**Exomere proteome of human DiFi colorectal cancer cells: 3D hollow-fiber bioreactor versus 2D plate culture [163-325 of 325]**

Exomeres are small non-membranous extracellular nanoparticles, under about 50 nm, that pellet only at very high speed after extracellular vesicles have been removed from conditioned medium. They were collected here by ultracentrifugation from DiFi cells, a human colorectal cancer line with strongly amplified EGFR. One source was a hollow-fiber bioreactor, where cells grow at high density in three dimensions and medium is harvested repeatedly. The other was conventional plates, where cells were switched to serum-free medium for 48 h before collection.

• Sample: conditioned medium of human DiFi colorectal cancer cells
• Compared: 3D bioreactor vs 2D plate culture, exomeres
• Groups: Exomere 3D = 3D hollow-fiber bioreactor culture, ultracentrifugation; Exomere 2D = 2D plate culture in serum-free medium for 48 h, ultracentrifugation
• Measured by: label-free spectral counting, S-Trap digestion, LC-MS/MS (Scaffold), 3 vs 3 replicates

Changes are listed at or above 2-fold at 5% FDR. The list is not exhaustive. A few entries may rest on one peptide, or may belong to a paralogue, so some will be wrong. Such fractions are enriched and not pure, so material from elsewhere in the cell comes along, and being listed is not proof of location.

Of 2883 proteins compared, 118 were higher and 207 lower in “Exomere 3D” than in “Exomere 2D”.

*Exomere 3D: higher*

| symbol | description | fold | replicates agreeing | q |
| --- | --- | --- | --- | --- |
| CAT | Catalase | 3.6-fold | 3/3 | 0.006 |
| HUWE1 | E3 ubiquitin-protein ligase HUWE1 | 3.6-fold | 3/3 | 0.003 |
| GPI | Glucose-6-phosphate isomerase | 3.6-fold | 3/3 | 0.004 |
| GOT2 | Aspartate aminotransferase, mitochondrial | 3.4-fold | 3/3 | 0.004 |
| P4HB | Protein disulfide-isomerase | 3.3-fold | 3/3 | 0.003 |
| PSMA6 | Proteasome subunit alpha type-6 | 3.3-fold | 3/3 | 0.002 |
| PRDX4 | Peroxiredoxin-4 | 3.3-fold | 3/3 | 0.005 |
| ALDOA | Fructose-bisphosphate aldolase A | 3.3-fold | 3/3 | 0.002 |
| PTPRF | Receptor-type tyrosine-protein phosphatase F | 3.2-fold | 3/3 | 0.01 |
| IDH1 | Isocitrate dehydrogenase [NADP] cytoplasmic | 3.1-fold | 3/3 | 0.004 |
| HSP90B1 | Endoplasmin | 3.1-fold | 3/3 | 0.004 |
| NIPSNAP3A | Protein NipSnap homolog 3A | 3.1-fold | 3/3 | 0.02 |
| LDHA | L-lactate dehydrogenase A chain | 3.1-fold | 3/3 | 0.002 |
| PLTP | Phospholipid transfer protein | 3.1-fold | 3/3 | 0.02 |
| HMGB1 | High mobility group protein B1 | 3-fold | 3/3 | 0.03 |
| UGP2 | UTP--glucose-1-phosphate uridylyltransferase | 3-fold | 3/3 | 0.002 |
| PLS3 | Plastin-3 | 2.9-fold | 3/3 | 0.03 |
| TKT | Transketolase | 2.9-fold | 3/3 | 0.005 |
| CS | Citrate synthase, mitochondrial | 2.9-fold | 3/3 | 0.02 |
| GSR | Glutathione reductase, mitochondrial | 2.8-fold | 3/3 | 0.01 |
| DNPEP | Aspartyl aminopeptidase | 2.8-fold | 3/3 | 0.004 |
| CALR | Calreticulin | 2.7-fold | 3/3 | 0.03 |
| FH | Fumarate hydratase, mitochondrial | 2.7-fold | 3/3 | 0.01 |
| GCN1 | Stalled ribosome sensor GCN1 | 2.6-fold | 3/3 | 0.03 |
| ECM1 | Extracellular matrix protein 1 | 2.6-fold | 3/3 | 0.03 |
| PLCB3 | 1-phosphatidylinositol 4,5-bisphosphate phosphodiesterase beta-3 | 2.6-fold | 3/3 | 0.04 |
| ILF3 | Interleukin enhancer-binding factor 3 | 2.5-fold | 3/3 | 0.01 |
| ME1 | NADP-dependent malic enzyme | 2.4-fold | 3/3 | 0.007 |
| XPNPEP1 | Xaa-Pro aminopeptidase 1 | 2.4-fold | 3/3 | 0.03 |
| ALDOC | Fructose-bisphosphate aldolase C | 2.4-fold | 3/3 | 0.007 |
| HSPA5 | Endoplasmic reticulum chaperone BiP | 2.3-fold | 3/3 | 0.009 |
| CTSC | Dipeptidyl peptidase 1 | 2.3-fold | 3/3 | 0.01 |
| MDH1 | Malate dehydrogenase, cytoplasmic | 2.3-fold | 3/3 | 0.05 |
| PSMA7 | Proteasome subunit alpha type-7 | 2.3-fold | 3/3 | 0.009 |
| LAP3 | Cytosol aminopeptidase | 2.3-fold | 3/3 | 0.02 |
| KRT19 | Keratin, type I cytoskeletal 19 | 2.3-fold | 3/3 | 0.02 |
| PDIA4 | Protein disulfide-isomerase A4 | 2.3-fold | 3/3 | 0.01 |
| PSMB7 | Proteasome subunit beta type-7 | 2.2-fold | 3/3 | 0.02 |
| MDH2 | Malate dehydrogenase, mitochondrial | 2.2-fold | 3/3 | 0.04 |
| LNPEP | Leucyl-cystinyl aminopeptidase | 2.2-fold | 3/3 | 0.05 |
| NIF3L1 | NIF3-like protein 1 | 2.2-fold | 3/3 | 0.04 |
| PSMA3 | Proteasome subunit alpha type-3 | 2.2-fold | 3/3 | 0.01 |
| DPP3 | Dipeptidyl peptidase 3 | 2.1-fold | 3/3 | 0.04 |
| PSMB6 | Proteasome subunit beta type-6 | 2.1-fold | 3/3 | 0.02 |
| BLMH | Bleomycin hydrolase | 2.1-fold | 3/3 | 0.04 |
| PSMA5 | Proteasome subunit alpha type-5 | 2.1-fold | 3/3 | 0.01 |
| PSMA2 | Proteasome subunit alpha type-2 | 2-fold | 3/3 | 0.01 |
| GNPDA1 | Glucosamine-6-phosphate deaminase 1 | 2-fold | 3/3 | 0.04 |
| PEPD | Xaa-Pro dipeptidase | 2-fold | 3/3 | 0.05 |

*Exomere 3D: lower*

| gene name | name | fold | replicates agreeing | q |
| --- | --- | --- | --- | --- |
| STRAP | Serine-threonine kinase receptor-associated protein | 5.8-fold | 3/3 | 0.02 |
| COCH | Cochlin | 5.7-fold | 3/3 | 0.004 |
| AIMP2 | Aminoacyl tRNA synthase complex-interacting multifunctional protein 2 | 5.7-fold | 3/3 | 0.03 |
| RNASE1 | Ribonuclease pancreatic | 5.7-fold | 3/3 | 0.03 |
| NAP1L1 | Nucleosome assembly protein 1-like 1 | 5.6-fold | 3/3 | 0.03 |
| CYFIP1 | Cytoplasmic FMR1-interacting protein 1 | 5.6-fold | 3/3 | 0.006 |
| CCAR1 | Cell division cycle and apoptosis regulator protein 1 | 5.6-fold | 3/3 | 0.04 |
| IMPDH2 | Inosine-5'-monophosphate dehydrogenase 2 | 5.5-fold | 3/3 | 0.01 |
| RAB7A | Ras-related protein Rab-7a | 5.5-fold | 3/3 | 0.03 |
| SERPINE2 | Glia-derived nexin | 5.4-fold | 3/3 | 0.003 |
| SF3B4 | Splicing factor 3B subunit 4 | 5.2-fold | 3/3 | 0.02 |
| EFTUD2 | 116 kDa U5 small nuclear ribonucleoprotein component | 5.2-fold | 3/3 | 0.01 |
| CLUH | Clustered mitochondria protein homolog | 5-fold | 3/3 | 0.03 |
| DSP | Desmoplakin | 4.9-fold | 3/3 | 0.02 |
| RPA1 | Replication protein A 70 kDa DNA-binding subunit | 4.9-fold | 3/3 | 0.02 |
| CASK | Peripheral plasma membrane protein CASK | 4.8-fold | 3/3 | 0.05 |
| AP3D1 | AP-3 complex subunit delta-1 | 4.7-fold | 3/3 | 0.05 |
| H1-5 | Histone H1.5 | 4.5-fold | 3/3 | 0.02 |
| AP2B1 | AP-2 complex subunit beta | 4.5-fold | 3/3 | 0.004 |
| DDB2 | DNA damage-binding protein 2 | 4.5-fold | 3/3 | 0.03 |
| ALDH1B1 | Aldehyde dehydrogenase X, mitochondrial | 4.5-fold | 3/3 | 0.03 |
| COPB1 | Coatomer subunit beta | 4.4-fold | 3/3 | 0.01 |
| NUCB1 | Nucleobindin-1 | 4.3-fold | 3/3 | 0.03 |
| SDCBP | Syntenin-1 | 4.3-fold | 3/3 | 0.02 |
| CLTC | Clathrin heavy chain 1 | 4.2-fold | 3/3 | 0.003 |
| EIF2S3 | Eukaryotic translation initiation factor 2 subunit 3 | 4-fold | 3/3 | 0.01 |
| ECPAS | Proteasome adapter and scaffold protein ECM29 | 4-fold | 3/3 | 0.01 |
| DPP9 | Dipeptidyl peptidase 9 | 3.9-fold | 3/3 | 0.02 |
| OPLAH | 5-oxoprolinase | 3.8-fold | 3/3 | 0.02 |
| HNRNPU | Heterogeneous nuclear ribonucleoprotein U | 3.7-fold | 3/3 | 0.03 |
| RRM1 | Ribonucleoside-diphosphate reductase large subunit | 3.7-fold | 3/3 | 0.02 |
| COPG1 | Coatomer subunit gamma-1 | 3.6-fold | 3/3 | 0.02 |
| FRAS1 | Extracellular matrix organizing protein FRAS1 | 3.6-fold | 3/3 | 0.03 |
| PRPF8 | Pre-mRNA-processing-splicing factor 8 | 3.5-fold | 3/3 | 0.01 |
| HNRNPUL2 | Heterogeneous nuclear ribonucleoprotein U-like protein 2 | 3.3-fold | 3/3 | 0.05 |
| DHX9 | ATP-dependent RNA helicase A | 3.2-fold | 3/3 | 0.006 |
| CUL1 | Cullin-1 | 3.1-fold | 3/3 | 0.02 |
| PSMD5 | 26S proteasome non-ATPase regulatory subunit 5 | 3-fold | 3/3 | 0.05 |
| ALDH16A1 | Aldehyde dehydrogenase family 16 member A1 | 3-fold | 3/3 | 0.03 |
| UBR4 | E3 ubiquitin-protein ligase UBR4 | 3-fold | 3/3 | 0.03 |
| TNPO1 | Transportin-1 | 3-fold | 3/3 | 0.03 |
| TFRC | Transferrin receptor protein 1 | 2.9-fold | 3/3 | 0.007 |
| DHX15 | ATP-dependent RNA helicase DHX15 | 2.9-fold | 3/3 | 0.03 |
| IARS1 | Isoleucine--tRNA ligase, cytoplasmic | 2.9-fold | 3/3 | 0.01 |
| MTHFD1 | C-1-tetrahydrofolate synthase, cytoplasmic | 2.8-fold | 3/3 | 0.02 |
| TNPO3 | Transportin-3 | 2.8-fold | 3/3 | 0.04 |
| THBS1 | Thrombospondin-1 | 2.7-fold | 3/3 | 0.009 |
| CCT5 | T-complex protein 1 subunit epsilon | 2.6-fold | 3/3 | 0.02 |
| EXT2 | Exostosin-2 | 2.6-fold | 3/3 | 0.03 |
| NAPRT | Nicotinate phosphoribosyltransferase | 2.6-fold | 3/3 | 0.02 |
| PLOD1 | Procollagen-lysine,2-oxoglutarate 5-dioxygenase 1 | 2.5-fold | 3/3 | 0.01 |
| MYH14 | Myosin-14 | 2.5-fold | 3/3 | 0.008 |
| STAG2 | Cohesin subunit SA-2 | 2.5-fold | 3/3 | 0.05 |
| FASN | Fatty acid synthase | 2.4-fold | 3/3 | 0.009 |
| PLEC | Plectin | 2.3-fold | 3/3 | 0.01 |
| CCT3 | T-complex protein 1 subunit gamma | 2.2-fold | 3/3 | 0.04 |
| SEC23A | Protein transport protein Sec23A | 2.2-fold | 3/3 | 0.05 |
| AP1B1 | AP-1 complex subunit beta-1 | 2.1-fold | 3/3 | 0.03 |
| IPO7 | Importin-7 | 2-fold | 3/3 | 0.02 |

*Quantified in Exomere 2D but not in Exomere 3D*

| gene name | description | replicates detected |
| --- | --- | --- |
| CPSF1 | Cleavage and polyadenylation specificity factor subunit 1 | 3/3 |
| SUPT6H | Transcription elongation factor SPT6 | 3/3 |
| HNRNPDL | Heterogeneous nuclear ribonucleoprotein D-like | 3/3 |
| RAD21 | Double-strand-break repair protein rad21 homolog | 3/3 |
| RRP9 | U3 small nucleolar RNA-interacting protein 2 | 3/3 |
| AP2S1 | AP-2 complex subunit sigma | 3/3 |
| RCC1 | Regulator of chromosome condensation | 3/3 |
| SYNE2 | Nesprin-2 | 3/3 |
| SRPK1 | SRSF protein kinase 1 | 3/3 |
| SEC24B | Protein transport protein Sec24B | 3/3 |
| DDX21 | Nucleolar RNA helicase 2 | 3/3 |
| NOP58 | Nucleolar protein 58 | 3/3 |
| MBTPS1 | Membrane-bound transcription factor site-1 protease | 3/3 |
| DDX5 | Probable ATP-dependent RNA helicase DDX5 | 3/3 |
| ATP6AP2 | Renin receptor | 3/3 |
| SERPINI1 | Neuroserpin | 3/3 |
| B3GNT3 | N-acetyllactosaminide beta-1,3-N-acetylglucosaminyltransferase 3 | 3/3 |
| MYO18A | Unconventional myosin-XVIIIa | 3/3 |
| SMARCC1 | SWI/SNF complex subunit SMARCC1 | 3/3 |
| SRSF1 | Serine/arginine-rich splicing factor 1 | 3/3 |
| RECQL | ATP-dependent DNA helicase Q1 | 3/3 |
| SEH1L | Nucleoporin SEH1 | 3/3 |
| PLAA | Phospholipase A-2-activating protein | 3/3 |
| ADAM17 | Disintegrin and metalloproteinase domain-containing protein 17 | 3/3 |
| EXOSC7 | Exosome complex component RRP42 | 3/3 |
| PRSS22 | Brain-specific serine protease 4 | 3/3 |
| MMP15 | Matrix metalloproteinase-15 | 3/3 |
| ARRDC1 | Arrestin domain-containing protein 1 | 3/3 |
| DIS3 | Exosome complex exonuclease RRP44 | 3/3 |
| CTBP2 | C-terminal-binding protein 2 | 3/3 |
| XPO4 | Exportin-4 | 3/3 |
| ACTR1B | Beta-centractin | 3/3 |
| GRWD1 | Glutamate-rich WD repeat-containing protein 1 | 3/3 |
| PLAUR | Urokinase plasminogen activator surface receptor | 3/3 |
| TRABD2A | Metalloprotease TIKI1 | 3/3 |
| U2AF2 | Splicing factor U2AF 65 kDa subunit | 3/3 |
| ST3GAL4 | CMP-N-acetylneuraminate-beta-galactosamide-alpha-2,3-sialyltransferase 4 | 3/3 |
| PCSK5 | Proprotein convertase subtilisin/kexin type 5 | 3/3 |
| CBSL | Cystathionine beta-synthase-like protein | 3/3 |
| HLA-C | HLA class I histocompatibility antigen, C alpha chain | 3/3 |
| NAXD | ATP-dependent (S)-NAD(P)H-hydrate dehydratase | 3/3 |
| DHX36 | ATP-dependent DNA/RNA helicase DHX36 | 3/3 |
| CTSF | Cathepsin F | 3/3 |
| ATXN10 | Ataxin-10 | 3/3 |
| HMGN1 | Non-histone chromosomal protein HMG-14 | 3/3 |
| PPT1 | Palmitoyl-protein thioesterase 1 | 3/3 |
| LIPG | Endothelial lipase | 3/3 |
| TSKU | Tsukushi | 3/3 |
| NUP133 | Nuclear pore complex protein Nup133 | 3/3 |
| GNPTG | N-acetylglucosamine-1-phosphotransferase subunit gamma | 3/3 |
| CUL3 | Cullin-3 | 3/3 |
| U2SURP | U2 snRNP-associated SURP motif-containing protein | 3/3 |
| RPS6 | Small ribosomal subunit protein eS6 | 3/3 |
| CDHR1 | Cadherin-related family member 1 | 3/3 |
| TOP2A | DNA topoisomerase 2-alpha | 3/3 |